# PBANKA_1030300 (nuclear transport factor 2, putative), Plasmodium berghei

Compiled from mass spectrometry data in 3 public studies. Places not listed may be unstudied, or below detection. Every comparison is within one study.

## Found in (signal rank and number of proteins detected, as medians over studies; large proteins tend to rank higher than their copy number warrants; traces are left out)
• zygotes [rank 110 of 1200 (1 study)]
• salivary gland (Anopheles gambiae with Plasmodium berghei) [rank 1100 of 3000 (1 study)]
• schizonts [rank 1000 of 1800 (1 study)]

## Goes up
• Plasmodium berghei infection vs uninfected — salivary glands of adult female Anopheles gambiae mosquitoes — quantified only in P. berghei infected (n=3)